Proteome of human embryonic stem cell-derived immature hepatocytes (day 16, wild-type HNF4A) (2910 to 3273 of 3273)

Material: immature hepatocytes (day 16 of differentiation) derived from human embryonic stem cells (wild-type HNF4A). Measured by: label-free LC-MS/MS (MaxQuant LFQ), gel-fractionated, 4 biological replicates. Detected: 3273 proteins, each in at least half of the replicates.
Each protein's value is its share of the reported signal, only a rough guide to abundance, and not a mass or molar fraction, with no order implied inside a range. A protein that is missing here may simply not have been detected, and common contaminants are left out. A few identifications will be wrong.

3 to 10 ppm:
- AARS2
- ABCB8
- ACSL4
- ACYP1
- ANAPC1
- ANKRD20A12P/ANKRD20A8P/ANKRD20A3P/…
- AP5S1
- ARG2
- ARHGAP35
- ARHGEF1
- ARHGEF5
- ARLN
- ARMC10
- ARMCX3
- ARPIN
- ASF1A
- ATP13A2
- ATP13A3
- ATP2C1
- BCAP29
- BCL9
- BCL9L
- BET1L
- BLOC1S3
- BTAF1
- CCDC12
- CCDC124
- CCDC22
- CCDC93
- CCZ1/CCZ1B
- CD44
- CDK6
- CDKN2AIP
- CHMP1A
- CHPT1
- CLGN
- COA4
- COA6
- COA7
- COG1
- COG4
- COG6
- COPS7A
- CORO1B
- CUL2
- CUX1
- DAGLA
- DDX46
- DESI1
- DGAT1
- DHFR
- DNAAF5
- DNAJA2
- DNAJC10
- DPAGT1
- DUT
- EFHD2
- EIF5B
- ELAC2
- ELP2
- EMC4
- EMD
- ENPP1
- EPM2AIP1
- EPS15
- EXOC3
- F5H0B0
- FBLN1
- FECH
- FHIP2A
- FNBP4
- FNDC3A
- FXR2
- FZD5
- GALNT7
- GATC
- GDAP2
- GEMIN2
- GNG10/DNAJC25
- GPAT3
- GPHN
- GPR107
- GPX2
- GSK3B
- GYG2
- H1-10
- HAAO
- HDAC6
- HIKESHI
- HMGCS1
- HPF1
- ILVBL
- INTS3
- INTS4
- INTS7
- IRS2
- ISCU
- KIF21A
- KLRG2
- LRRC40
- LSM14A
- LXN
- MALSU1
- MARVELD1
- MED15
- MED23
- MFSD6
- MIPEP
- MOB4
- MOCS2
- MRE11
- MRPL2
- MRPL54
- MRPS18A
- MRPS5
- MTA1
- NDC1
- NDRG2
- NDRG3
- NDUFA7
- NDUFB1
- NDUFB7
- NELFA
- NEMF
- NENF
- NHLRC2
- NQO1
- NRP2
- NT5DC2
- NUDCD3
- NUDT2
- ODR4
- OXA1L
- PACSIN3
- PAFAH2
- PATJ
- PDCL3
- PDF
- PIK3C2A
- PLPP3
- PNPLA8
- POLR2L
- POLR3A
- PPFIA1
- PPM1B
- PPP1R14A
- PPP2R5D
- PPP4R1
- PPP4R2
- PPP4R3A
- PPWD1
- PSEN2
- PSME3IP1
- PSMG1
- PTAR1
- PTP4A2
- PTPMT1
- PTPN12
- PTPN13
- PTPRJ
- RAB24
- RABEP2
- RBM25
- RELA
- RFTN1
- RIOX1
- RMND1
- RNF185
- RPP30
- RTL8C/RTL8B
- SAMHD1
- SCYL1
- SEC24B
- SEL1L
- SELENOH
- SELENOK
- SEPHS2
- SEPTIN6
- SERPINB8
- SF3B6
- SH3TC1
- SIL1
- SLC16A7
- SLC25A15
- SLC25A44
- SLC35E1
- SLC37A3
- SLC37A4
- SLC7A2
- SLC9A1
- SMARCB1
- SMNDC1
- SNCA
- SNRNP40
- SOAT1
- SPCS1
- SRP19
- SRRM1
- SRSF6
- STAM2
- STRIP1
- STRN
- SURF1
- SVIP
- SYNGR1
- SYVN1
- SZRD1
- TAMM41
- TAP1
- TAPT1
- TBC1D15
- TBC1D5
- TCAF1
- TFAM
- TLE5
- TMC7
- TMEM38B
- TMEM51
- TMEM9
- TPMT
- TRAM1
- TRAPPC12
- TRIR
- TRMT6
- TSPAN15
- TSPAN7
- U2SURP
- UBAC2
- UBE2E2/UBE2E1
- UBE2L6
- UBE3A
- UBR1
- UFSP2
- UGT8
- UNC119B
- VPS45
- VPS8
- WASH6P
- WDR33
- XPO5
- YARS2
- YES1
- YIPF1
- ZBTB8OS
- ZC3H18
- ZC3H4
- ZNF428
- ZRANB2
- ZZEF1

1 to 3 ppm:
- AACS
- ABCC5
- ABCF1
- ACSS2
- ADISSP
- AKAP9
- AKT1
- ALG6
- ALS2
- AMD1
- ARFGAP3
- ARID1B
- ARSK
- BCR
- BLOC1S4
- C1orf198
- C5orf22
- CAMSAP3
- CDH17
- COLEC12
- COX15
- CSK
- DCUN1D5
- DGUOK
- DIP2B
- DNAJC9
- DTD1
- DTNA
- EHMT1
- EI24
- EVA1B
- FAF1
- FAM107B
- FAM219B
- FGF2
- GATAD2A
- GDAP1
- GFM2
- GOLGA2
- GPC3
- GPRC5B
- GSTA4
- GTF2F1
- HEMK2
- HPN
- HRAS
- HSPBP1
- IHH
- KBTBD11
- KDM3B
- KIAA2013
- LDAF1
- LEO1
- LMBRD2
- LMNA
- LNPK
- MED16
- MEGF8
- METTL15
- MPHOSPH6
- NAGPA
- NCS1
- NHERF2
- NOC2L
- NPEPL1
- NUP85
- OS9
- PAQR7
- PBRM1
- PIEZO1
- POLR2K
- POP1
- PROSER2
- PTPN9
- PURB
- RAB12
- RAP2A
- REEP1
- RMC1
- ROR2
- RPL18A
- RPL36
- SCD5
- SERPINE1
- SESN2
- SFT2D3
- SH3PXD2B
- SIRT3
- SLC22A23
- SLC6A8
- SLC7A8
- SMC4
- STX18
- STX6
- TBC1D24
- TCP11L1
- TDRP
- THUMPD3
- TIMM21
- TJP1
- TMEM175
- TMEM184C
- TNIK
- TRAPPC6A
- TRIQK
- TRMT1
- TSSC4
- UBL7
- UNC13B
- WAPL
- WDR91
- WWC3
- YPEL5

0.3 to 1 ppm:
- GTF3C1
- PPP1R2B/PPP1R2